## COMMD2 COMM domain containing 2 in Equus caballus

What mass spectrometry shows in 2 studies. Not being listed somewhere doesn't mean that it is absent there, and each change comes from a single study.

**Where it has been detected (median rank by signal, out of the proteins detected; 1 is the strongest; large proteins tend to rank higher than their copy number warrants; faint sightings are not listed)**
• superficial digital flexor tendon | no. 2900 of 4600 (1 study)
• right ventricle | no. 2900 of 4600 (1 study)
• left ventricle | no. 2900 of 4500 (1 study)
• right atrium | no. 3100 of 4800 (1 study)